**Rattus norvegicus Ptpmt1 (Phosphatidylglycerophosphatase and protein-tyrosine phosphatase 1) [P0C089]**

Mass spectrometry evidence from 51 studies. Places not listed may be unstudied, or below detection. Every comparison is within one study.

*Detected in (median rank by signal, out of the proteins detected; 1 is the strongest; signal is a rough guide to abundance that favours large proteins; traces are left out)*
• left ventricle; rank 1200 of 5400 (1 study)
• kidney tubules; rank 1300 of 5900 (1 study)
• glomerulus; rank 1300 of 6200 (1 study)
• right ventricle; rank 1200 of 5300 (1 study)
• heart; rank 1200 of 4300 (8 studies, middle half 1000 to 1600)
• testis; rank 1100 of 3000 (4 studies, 700 to 2400)
• heart ventricle; rank 1100 of 2100 (1 study)
• skeletal muscle; rank 950 of 1700 (1 study)
• right atrium; rank 1800 of 5700 (1 study)
• spinal cord; rank 1800 of 5500 (4 studies, 1100 to 3000)
• left atrium; rank 1900 of 5600 (1 study)
• atrial cardiomyocytes; rank 1700 of 4400 (1 study)
• heart left ventricle; rank 1500 of 3300 (4 studies, 850 to 2200)
• liver; rank 1600 of 3700 (5 studies, 1100 to 2000)
• trigeminal ganglion; rank 1800 of 4800 (1 study)
• medial prefrontal cortex; rank 1800 of 4500 (1 study)
• cerebral cortex; rank 1800 of 3900 (1 study)
• kidney; rank 1800 of 4000 (6 studies, 1100 to 3000)
• cerebellar white matter; rank 2100 of 4900 (1 study)
• cardiomyocytes; rank 2400 of 5500 (1 study)
• lateral septum; rank 2100 of 3800 (1 study)
• prostate; rank 2100 of 3900 (1 study)
• RCS cells; rank 2000 of 3400 (1 study)
• brain; rank 1900 of 2800 (4 studies, 1100 to 2400)
• INS-1E cells; rank 3500 of 10000 (1 study)
• lung; rank 2800 of 6400 (2 studies, 1200 to 4500)
• cerebellum molecular layer; rank 2600 of 5100 (1 study)
• hippocampus; rank 3200 of 8000 (3 studies, 3100 to 4100)
• frontal cortex; rank 2800 of 5800 (2 studies, 2500 to 3100)
• spermatids; rank 2500 of 4200 (1 study)
• R28 cells; rank 2500 of 4200 (1 study)
• spermatocytes; rank 2700 of 4300 (1 study)
• cultured neuronal cells; rank 3300 of 6300 (1 study)
• nucleus accumbens; rank 3300 of 5900 (2 studies, 2300 to 4200)
• bone marrow mesenchymal stromal cells; rank 4200 of 7300 (1 study)
• NR8383 cells; rank 3900 of 6000 (1 study)
• neurointermediate lobe of pituitary; rank 5100 of 7800 (1 study)

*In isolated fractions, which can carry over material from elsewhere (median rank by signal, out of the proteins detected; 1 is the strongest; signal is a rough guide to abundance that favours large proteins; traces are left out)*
• spermatids, manchette; rank 280 of 1700 (1 study)
• INS-1E cells, membranes; rank 1600 of 9300 (1 study)
• liver, microsomes; rank 1500 of 5400 (1 study)

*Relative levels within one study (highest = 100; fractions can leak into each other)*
• left ventricle 100, right ventricle 96, right atrium 44, left atrium 39
• heart 100, testis 97, skeletal muscle 66, brain 57, down to lung 36
• testis 100, kidney 68, lung 31
• fractions of INS-1E cells: membranes 100, nucleus 37, whole 34

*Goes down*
• 3 days of differentiation vs undifferentiated myoblasts — membrane-enriched fraction of rat L6 myoblast cell line differentiated into myotubes — 1.4-fold (n=3)
• 7-day myotubes vs undifferentiated myoblasts — membrane-enriched fraction of rat L6 myoblast cell line differentiated into myotubes — 1.7-fold (n=3)

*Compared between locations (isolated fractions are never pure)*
• membrane fraction vs total lysate — Rattus norvegicus INS-1E cells — 2.3-fold higher (n=3)
• left atrium vs left ventricle — heart tissue of rats — 2.5-fold lower (n=3)
• right atrium vs right ventricle — heart tissue of rats — 2.2-fold lower (n=3)
• testis vs liver, both fresh frozen — Rattus norvegicus — 2.9-fold higher (n=4)